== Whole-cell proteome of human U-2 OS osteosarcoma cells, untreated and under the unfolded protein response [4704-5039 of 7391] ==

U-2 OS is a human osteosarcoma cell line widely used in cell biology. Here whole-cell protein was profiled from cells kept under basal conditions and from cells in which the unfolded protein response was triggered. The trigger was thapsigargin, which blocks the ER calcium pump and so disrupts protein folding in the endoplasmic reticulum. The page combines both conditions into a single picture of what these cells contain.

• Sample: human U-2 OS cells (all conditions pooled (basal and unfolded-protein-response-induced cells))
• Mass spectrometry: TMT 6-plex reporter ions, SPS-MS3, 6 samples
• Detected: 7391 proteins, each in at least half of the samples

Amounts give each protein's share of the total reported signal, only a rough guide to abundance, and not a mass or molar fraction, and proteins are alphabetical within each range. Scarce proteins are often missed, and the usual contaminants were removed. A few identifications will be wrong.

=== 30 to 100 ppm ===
symbol	accession	name
ABHD16A	O95870	Phosphatidylserine lipase ABHD16A
ACBD5	Q5T8D3	Acyl-CoA-binding domain-containing protein 5
ADI1	Q9BV57	Acireductone dioxygenase
AKAP10	O43572	A-kinase anchor protein 10, mitochondrial
AKT1	P31749	RAC-alpha serine/threonine-protein kinase
AKT2	P31751	RAC-beta serine/threonine-protein kinase
ALG11	Q2TAA5	GDP-Man:Man(3)GlcNAc(2)-PP-Dol alpha-1,2-mannosyltransferase
ANKRD54	Q6NXT1	Ankyrin repeat domain-containing protein 54
AP1S1	P61966	AP-1 complex subunit sigma-1A
ARF4	P18085	ADP-ribosylation factor 4
ARHGAP10	A1A4S6	Rho GTPase-activating protein 10
ARL8A	Q96BM9	ADP-ribosylation factor-like protein 8A
ATXN1L	P0C7T5	Ataxin-1-like
B4GALT4	O60513	Beta-1,4-galactosyltransferase 4
BARD1	Q99728	BRCA1-associated RING domain protein 1
BCL2L1	Q07817	Bcl-2-like protein 1
BCL7C	Q8WUZ0	B-cell CLL/lymphoma 7 protein family member C
BCL9	O00512	B-cell CLL/lymphoma 9 protein
C19orf47	Q8N9M1	Uncharacterized protein C19orf47
CAPN5	O15484	Calpain-5
CBX1	P83916	Chromobox protein homolog 1
CCNYL1	Q8N7R7	Cyclin-Y-like protein 1
CD46	P15529	Membrane cofactor protein
CD47	Q08722	Leukocyte surface antigen CD47
CDC7	O00311	Cell division cycle 7-related protein kinase
CDS2	O95674	Phosphatidate cytidylyltransferase 2
CENPQ	Q7L2Z9	Centromere protein Q
CEP290	O15078	Centrosomal protein of 290 kDa
CEP350	Q5VT06	Centrosome-associated protein 350
CEP78	Q5JTW2	Centrosomal protein of 78 kDa
CFAP36	Q96G28	Cilia- and flagella-associated protein 36
CGB3	P0DN86	Choriogonadotropin subunit beta 3
CHCHD4	Q8N4Q1	Mitochondrial intermembrane space import and assembly protein 40
CHKA	P35790	Choline kinase alpha
CIZ1	Q9ULV3	Cip1-interacting zinc finger protein
COQ7	Q99807	NADPH-dependent 3-demethoxyubiquinone 3-hydroxylase, mitochondrial
COQ9	O75208	Ubiquinone biosynthesis protein COQ9, mitochondrial
CRACR2A	Q9BSW2	EF-hand calcium-binding domain-containing protein 4B
CRCP	O75575	DNA-directed RNA polymerase III subunit RPC9
CRIPT	Q9P021	Cysteine-rich PDZ-binding protein
CSNK1E	P49674	Casein kinase I isoform epsilon
CSTF2T	Q9H0L4	Cleavage stimulation factor subunit 2 tau variant
CTPS2	Q9NRF8	CTP synthase 2
CYP20A1	Q6UW02	Cytochrome P450 20A1
DCTN5	Q9BTE1	Dynactin subunit 5
DENND4C	Q5VZ89	DENN domain-containing protein 4C
DTWD2	Q8NBA8	tRNA-uridine aminocarboxypropyltransferase 2
EHMT1	Q9H9B1	Histone-lysine N-methyltransferase EHMT1
EIPR1	Q53HC9	EARP and GARP complex-interacting protein 1
ENOSF1	Q7L5Y1	Mitochondrial enolase superfamily member 1
EXT2	Q93063	Exostosin-2
FBXO9	Q9UK97	F-box only protein 9
FGF1	P05230	Fibroblast growth factor 1
FZD6	O60353	Frizzled-6
GCC1	Q96CN9	GRIP and coiled-coil domain-containing protein 1
GPATCH1	Q9BRR8	G patch domain-containing protein 1
GPS2	Q13227	G protein pathway suppressor 2
H2AC21	Q8IUE6	Histone H2A type 2-B
HAPLN1	P10915	Hyaluronan and proteoglycan link protein 1
HAUS4	Q9H6D7	HAUS augmin-like complex subunit 4
HMG20B	Q9P0W2	SWI/SNF-related matrix-associated actin-dependent regulator of chromatin subfamily E member 1-related
HUS1	O60921	Checkpoint protein HUS1
IFT22	Q9H7X7	Intraflagellar transport protein 22 homolog
ING3	Q9NXR8	Inhibitor of growth protein 3
INTS2	Q9H0H0	Integrator complex subunit 2
IP6K1	Q92551	Inositol hexakisphosphate kinase 1
KCTD14	Q9BQ13	BTB/POZ domain-containing protein KCTD14
KIAA0930	Q6ICG6	Uncharacterized protein KIAA0930
KMT2D	O14686	Histone-lysine N-methyltransferase 2D
L3MBTL2	Q969R5	Lethal(3)malignant brain tumor-like protein 2
LIG4	P49917	DNA ligase 4
LTBP4	Q8N2S1	Latent-transforming growth factor beta-binding protein 4
LZTS2	Q9BRK4	Leucine zipper putative tumor suppressor 2
MAGEA6	P43360	Melanoma-associated antigen 6
MAPK9	P45984	Mitogen-activated protein kinase 9
MAST2	Q6P0Q8	Microtubule-associated serine/threonine-protein kinase 2
MAX	P61244	Protein max
MBOAT2	Q6ZWT7	Membrane-bound glycerophospholipid O-acyltransferase 2
MED13	Q9UHV7	Mediator of RNA polymerase II transcription subunit 13
MED4	Q9NPJ6	Mediator of RNA polymerase II transcription subunit 4
MGAT1	P26572	Alpha-1,3-mannosyl-glycoprotein 2-beta-N-acetylglucosaminyltransferase
MGST1	P10620	Microsomal glutathione S-transferase 1
MICU2	Q8IYU8	Calcium uptake protein 2, mitochondrial
MIF4GD	A9UHW6	MIF4G domain-containing protein
MLST8	Q9BVC4	Target of rapamycin complex subunit LST8
MMAB	Q96EY8	Corrinoid adenosyltransferase MMAB
MRM2	Q9UI43	rRNA methyltransferase 2, mitochondrial
MRPL57	Q9BQC6	Large ribosomal subunit protein mL63
MRPS10	P82664	Small ribosomal subunit protein uS10m
MYH16	Q9H6N6	Putative uncharacterized protein MYH16
NDUFA12	Q9UI09	NADH dehydrogenase [ubiquinone] 1 alpha subcomplex subunit 12
NFAT5	O94916	Nuclear factor of activated T-cells 5
NT5C3B	Q969T7	7-methylguanosine phosphate-specific 5'-nucleotidase
OTUD5	Q96G74	OTU domain-containing protein 5
OVCA2	Q8WZ82	Esterase OVCA2
PCCB	P05166	Propionyl-CoA carboxylase beta chain, mitochondrial
PEX16	Q9Y5Y5	Peroxisomal membrane protein PEX16
PHF20L1	A8MW92	PHD finger protein 20-like protein 1
PHF8	Q9UPP1	Histone lysine demethylase PHF8
PIAS4	Q8N2W9	E3 SUMO-protein ligase PIAS4
PIGG	Q5H8A4	GPI ethanolamine phosphate transferase 2, catalytic subunit
PIR	O00625	Pirin
PLAUR	Q03405	Urokinase plasminogen activator surface receptor
PLEKHM2	Q8IWE5	Pleckstrin homology domain-containing family M member 2
PMF1	Q6P1K2	Polyamine-modulated factor 1
POLR2I	P36954	DNA-directed RNA polymerase II subunit RPB9
PPOX	P50336	Protoporphyrinogen oxidase
PRR12	Q9ULL5	Proline-rich protein 12
PSRC1	Q6PGN9	Proline/serine-rich coiled-coil protein 1
PUS7L	Q9H0K6	Pseudouridylate synthase PUS7L
RAB29	O14966	Ras-related protein Rab-7L1
RAB3A	P20336	Ras-related protein Rab-3A
RABIF	P47224	Guanine nucleotide exchange factor MSS4
RAD1	O60671	Cell cycle checkpoint protein RAD1
RER1	O15258	Protein RER1
REV1	Q9UBZ9	DNA repair protein REV1
RHPN2	Q8IUC4	Rhophilin-2
RIGI	O95786	Antiviral innate immune response receptor RIG-I
RMND5A	Q9H871	E3 ubiquitin-protein transferase RMND5A
RNASEH2C	Q8TDP1	Ribonuclease H2 subunit C
RNASEL	Q05823	2-5A-dependent ribonuclease
RNF126	Q9BV68	E3 ubiquitin-protein ligase RNF126
RNPS1	Q15287	RNA-binding protein with serine-rich domain 1
RREB1	Q92766	Ras-responsive element-binding protein 1
RTN4IP1	Q8WWV3	NAD(P)H oxidoreductase RTN4IP1, mitochondrial
RYR3	Q15413	Ryanodine receptor 3
S100A16	Q96FQ6	Protein S100-A16
SEC24A	O95486	Protein transport protein Sec24A
SECISBP2	Q96T21	Selenocysteine insertion sequence-binding protein 2
SERF2	P84101	Small EDRK-rich factor 2
SETMAR	Q53H47	Histone-lysine N-methyltransferase SETMAR
SKA2	Q8WVK7	Spindle and kinetochore-associated protein 2
SLC25A32	Q9H2D1	Solute carrier family 25 member 32
SLC29A1	Q99808	Equilibrative nucleoside transporter 1
SLU7	O95391	Pre-mRNA-splicing factor SLU7
SNRPA	P09012	U1 small nuclear ribonucleoprotein A
SNUPN	O95149	Snurportin-1
SPG11	Q96JI7	Spatacsin
SRR	Q9GZT4	Serine racemase
STEEP1	Q9H5V9	STING ER exit protein
STK11IP	Q8N1F8	Serine/threonine-protein kinase 11-interacting protein
SURF1	Q15526	Surfeit locus protein 1
SUV39H1	O43463	Histone-lysine N-methyltransferase SUV39H1
TADA1	Q96BN2	Transcriptional adapter 1
THNSL1	Q8IYQ7	Threonine synthase-like 1
TIMP1	P01033	Metalloproteinase inhibitor 1
TIPIN	Q9BVW5	TIMELESS-interacting protein
TMEM192	Q8IY95	Transmembrane protein 192
TMOD1	P28289	Tropomodulin-1
TPBG	Q13641	Trophoblast glycoprotein
TRAPPC11	Q7Z392	Trafficking protein particle complex subunit 11
TRDMT1	O14717	tRNA (cytosine(38)-C(5))-methyltransferase
TRPT1	Q86TN4	tRNA 2'-phosphotransferase 1
TSC22D4	Q9Y3Q8	TSC22 domain family protein 4
TSR2	Q969E8	Pre-rRNA-processing protein TSR2 homolog
TTC21B	Q7Z4L5	Tetratricopeptide repeat protein 21B
UBAC2	Q8NBM4	Ubiquitin-associated domain-containing protein 2
UBE2Q1	Q7Z7E8	Ubiquitin-conjugating enzyme E2 Q1
UGT8	Q16880	2-hydroxyacylsphingosine 1-beta-galactosyltransferase
UPF3B	Q9BZI7	Regulator of nonsense transcripts 3B
VANGL1	Q8TAA9	Vang-like protein 1
WDR45	Q9Y484	WD repeat domain phosphoinositide-interacting protein 4
YIPF5	Q969M3	Protein YIPF5
ZBTB8OS	Q8IWT0	Protein archease
ZFYVE1	Q9HBF4	Zinc finger FYVE domain-containing protein 1

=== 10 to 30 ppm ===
symbol	accession	name
ABHD6	Q9BV23	Monoacylglycerol lipase ABHD6
ACOT8	O14734	Acyl-coenzyme A thioesterase 8
ADCY7	P51828	Adenylate cyclase type 7
APBB1	O00213	Amyloid beta precursor protein binding family B member 1
ARB2A	Q8WUF8	Cotranscriptional regulator ARB2A
ARL2BP	Q9Y2Y0	ADP-ribosylation factor-like protein 2-binding protein
ATF2	P15336	Cyclic AMP-dependent transcription factor ATF-2
ATN1	P54259	Atrophin-1
B3GAT3	O94766	Galactosylgalactosylxylosylprotein 3-beta-glucuronosyltransferase 3
BAD	Q92934	Bcl2-associated agonist of cell death
BAG1	Q99933	BAG family molecular chaperone regulator 1
BOD1	Q96IK1	Biorientation of chromosomes in cell division protein 1
C18orf21	Q32NC0	UPF0711 protein C18orf21
C19orf53	Q9UNZ5	Leydig cell tumor 10 kDa protein homolog
C9orf72	Q96LT7	Guanine nucleotide exchange factor C9orf72
CARD19	Q96LW7	Caspase recruitment domain-containing protein 19
CASKIN2	Q8WXE0	Caskin-2
CAV2	P51636	Caveolin-2
CCDC167	Q9P0B6	Coiled-coil domain-containing protein 167
CCDC18	Q5T9S5	Coiled-coil domain-containing protein 18
CDC26	Q8NHZ8	Anaphase-promoting complex subunit CDC26
CERS5	Q8N5B7	Ceramide synthase 5
CLIC5	Q9NZA1	Chloride intracellular channel protein 5
CPS1	P31327	Carbamoyl-phosphate synthase [ammonia], mitochondrial
CSRP3	P50461	Cysteine and glycine-rich protein 3
CT45A3	Q8NHU0	Cancer/testis antigen family 45 member A3
DCP2	Q8IU60	m7GpppN-mRNA hydrolase
DCTN6	O00399	Dynactin subunit 6
DGCR8	Q8WYQ5	Microprocessor complex subunit DGCR8
DHRS13	Q6UX07	Dehydrogenase/reductase SDR family member 13
DIPK2A	Q8NDZ4	Divergent protein kinase domain 2A
DYNC2I2	Q96EX3	Cytoplasmic dynein 2 intermediate chain 2
EID2	Q8N6I1	EP300-interacting inhibitor of differentiation 2
EPCAM	P16422	Epithelial cell adhesion molecule
EPPK1	P58107	Epiplakin
ETFDH	Q16134	Electron transfer flavoprotein-ubiquinone oxidoreductase, mitochondrial
EXOC6	Q8TAG9	Exocyst complex component 6
FAAP100	Q0VG06	Fanconi anemia core complex-associated protein 100
FAM98C	Q17RN3	Protein FAM98C
FARP2	O94887	FERM, ARHGEF and pleckstrin domain-containing protein 2
FBH1	Q8NFZ0	F-box DNA helicase 1
FBXO3	Q9UK99	F-box only protein 3
FBXW11	Q9UKB1	F-box/WD repeat-containing protein 11
FDX1	P10109	Adrenodoxin, mitochondrial
FIGNL1	Q6PIW4	Fidgetin-like protein 1
FOXP4	Q8IVH2	Forkhead box protein P4
GABPB1	Q06547	GA-binding protein subunit beta-1
GIGYF1	O75420	GRB10-interacting GYF protein 1
GNAI1	P63096	Guanine nucleotide-binding protein G(i) subunit alpha-1
GOLGA1	Q92805	Golgin subfamily A member 1
GORAB	Q5T7V8	RAB6-interacting golgin
GSE1	Q14687	Genetic suppressor element 1
HSCB	Q8IWL3	Iron-sulfur cluster co-chaperone protein HscB
HYCC1	Q9BYI3	Hyccin
IGSF3	O75054	Immunoglobulin superfamily member 3
IQCB1	Q15051	IQ calmodulin-binding motif-containing protein 1
IQSEC1	Q6DN90	IQ motif and SEC7 domain-containing protein 1
IRF3	Q14653	Interferon regulatory factor 3
ISCA1	Q9BUE6	Iron-sulfur cluster assembly 1 homolog, mitochondrial
ITGA2	P17301	Integrin alpha-2
KIF13B	Q9NQT8	Kinesin-like protein KIF13B
KLHL22	Q53GT1	Kelch-like protein 22
KRIT1	O00522	Krev interaction trapped protein 1
L1RE1	Q9UN81	LINE-1 retrotransposable element ORF1 protein
LCP1	P13796	Plastin-2
LIPA	P38571	Lysosomal acid lipase/cholesteryl ester hydrolase
LMAN2L	Q9H0V9	VIP36-like protein
LSM1	O15116	U6 snRNA-associated Sm-like protein LSm1
MAGEB4	O15481	Melanoma-associated antigen B4
MAP4K2	Q12851	Mitogen-activated protein kinase kinase kinase kinase 2
MARCHF5	Q9NX47	E3 ubiquitin-protein ligase MARCHF5
MCRS1	Q96EZ8	Microspherule protein 1
MED20	Q9H944	Mediator of RNA polymerase II transcription subunit 20
MEIS1	O00470	Homeobox protein Meis1
MEX3D	Q86XN8	RNA-binding protein MEX3D
Mgu	P10746	Uroporphyrinogen-III synthase
MLF2	Q15773	Myeloid leukemia factor 2
MOCS2	O96007	Molybdopterin synthase catalytic subunit
MORF4L2	Q15014	Mortality factor 4-like protein 2
MOSPD2	Q8NHP6	Motile sperm domain-containing protein 2
MRM3	Q9HC36	rRNA methyltransferase 3, mitochondrial
MRRF	Q96E11	Ribosome-recycling factor, mitochondrial
MSRB3	Q8IXL7	Methionine-R-sulfoxide reductase B3
MTA3	Q9BTC8	Metastasis-associated protein MTA3
MTX2	O75431	Metaxin-2
MYDGF	Q969H8	Myeloid-derived growth factor
N4BP2	Q86UW6	NEDD4-binding protein 2
NAA30	Q147X3	N-alpha-acetyltransferase 30
NAGA	P17050	Alpha-N-acetylgalactosaminidase
NAGLU	P54802	Alpha-N-acetylglucosaminidase
NDUFA13	Q9P0J0	NADH dehydrogenase [ubiquinone] 1 alpha subcomplex subunit 13
NOM1	Q5C9Z4	Nucleolar MIF4G domain-containing protein 1
NR2C2AP	Q86WQ0	Nuclear receptor 2C2-associated protein
NRF1	Q16656	Nuclear respiratory factor 1
NSL1	Q96IY1	Kinetochore-associated protein NSL1 homolog
OIP5	O43482	Protein Mis18-beta
OLFM2	O95897	Noelin-2
OSBPL5	Q9H0X9	Oxysterol-binding protein-related protein 5
OSBPL6	Q9BZF3	Oxysterol-binding protein-related protein 6
PAM	P19021	Peptidyl-glycine alpha-amidating monooxygenase
PANK3	Q9H999	Pantothenate kinase 3
PAPOLG	Q9BWT3	Poly(A) polymerase gamma
PEX1	O43933	Peroxisomal ATPase PEX1
PFDN1	O60925	Prefoldin subunit 1
PHKG2	P15735	Phosphorylase b kinase gamma catalytic chain, liver/testis isoform
PKP4	Q99569	Plakophilin-4
PLCB2	Q00722	1-phosphatidylinositol 4,5-bisphosphate phosphodiesterase beta-2
PLCD1	P51178	1-phosphatidylinositol 4,5-bisphosphate phosphodiesterase delta-1
PLSCR3	Q9NRY6	Phospholipid scramblase 3
POLB	P06746	DNA polymerase beta
POMP	Q9Y244	Proteasome maturation protein
PPP1R14C	Q8TAE6	Protein phosphatase 1 regulatory subunit 14C
PPP1R37	O75864	Protein phosphatase 1 regulatory subunit 37
PPT2	Q9UMR5	Lysosomal thioesterase PPT2
PRKAB1	Q9Y478	5'-AMP-activated protein kinase subunit beta-1
PRKAB2	O43741	5'-AMP-activated protein kinase subunit beta-2
PRKD1	Q15139	Serine/threonine-protein kinase D1
PRORP	O15091	Mitochondrial ribonuclease P catalytic subunit
PRR14L	Q5THK1	Protein PRR14L
PRUNE1	Q86TP1	Exopolyphosphatase PRUNE1
PTEN	P60484	Phosphatidylinositol 3,4,5-trisphosphate 3-phosphatase and dual-specificity protein phosphatase PTEN
PUS3	Q9BZE2	tRNA pseudouridine(38/39) synthase
R3HDM1	Q15032	R3H domain-containing protein 1
RAP1A	P62834	Ras-related protein Rap-1A
RASSF8	Q8NHQ8	Ras association domain-containing protein 8
RBFA	Q8N0V3	Putative ribosome-binding factor A, mitochondrial
REEP4	Q9H6H4	Receptor expression-enhancing protein 4
RIPK2	O43353	Receptor-interacting serine/threonine-protein kinase 2
RNF121	Q9H920	E3 ubiquitin ligase RNF121
RPL36AL	Q969Q0	Ribosomal protein eL42-like
RSRC2	Q7L4I2	Arginine/serine-rich coiled-coil protein 2
RWDD4	Q6NW29	RWD domain-containing protein 4
SATB2	Q9UPW6	DNA-binding protein SATB2
SCAP	Q12770	Sterol regulatory element-binding protein cleavage-activating protein
SDHAF2	Q9NX18	Succinate dehydrogenase assembly factor 2, mitochondrial
SEC61B	P60468	Protein transport protein Sec61 subunit beta
SGTB	Q96EQ0	Small glutamine-rich tetratricopeptide repeat-containing protein beta
SHROOM1	Q2M3G4	Protein Shroom1
SIKE1	Q9BRV8	Suppressor of IKBKE 1
SIRPA	P78324	Tyrosine-protein phosphatase non-receptor type substrate 1
SLC19A1	P41440	Reduced folate transporter
SLC25A22	Q9H936	Mitochondrial glutamate carrier 1
SMAD2	Q15796	Mothers against decapentaplegic homolog 2
SNRNP27	Q8WVK2	U4/U6.U5 small nuclear ribonucleoprotein 27 kDa protein
SNRPE	P62304	Small nuclear ribonucleoprotein E
SNX18	Q96RF0	Sorting nexin-18
SPOUT1	Q5T280	28S rRNA (uridine-N(3))-methyltransferase
SPTY2D1	Q68D10	Protein SPT2 homolog
SQOR	Q9Y6N5	Sulfide:quinone oxidoreductase, mitochondrial
SRP19	P09132	Signal recognition particle 19 kDa protein
SUMO3	P55854	Small ubiquitin-related modifier 3
SUPT7L	O94864	STAGA complex 65 subunit gamma
TAOK2	Q9UL54	Serine/threonine-protein kinase TAO2
TCEAL4	Q96EI5	Transcription elongation factor A protein-like 4
TDRD3	Q9H7E2	Tudor domain-containing protein 3
TEP1	Q99973	Telomerase protein component 1
THAP11	Q96EK4	THAP domain-containing protein 11
TMEM41B	Q5BJD5	Transmembrane protein 41B
TPST1	O60507	Protein-tyrosine sulfotransferase 1
TRAM1	Q15629	Translocating chain-associated membrane protein 1
TRIM11	Q96F44	E3 ubiquitin-protein ligase TRIM11
TRMU	O75648	Mitochondrial tRNA-specific 2-thiouridylase 1
UNC119	Q13432	Protein unc-119 homolog A
VPS28	Q9UK41	Vacuolar protein sorting-associated protein 28 homolog
VRK3	Q8IV63	Serine/threonine-protein kinase VRK3
ZBTB14	O43829	Zinc finger and BTB domain-containing protein 14
ZC3H8	Q8N5P1	Zinc finger CCCH domain-containing protein 8
ZCRB1	Q8TBF4	Zinc finger CCHC-type and RNA-binding motif-containing protein 1
ZNF592	Q92610	Zinc finger protein 592
ZNF687	Q8N1G0	Zinc finger protein 687
ZNF771	Q7L3S4	Zinc finger protein 771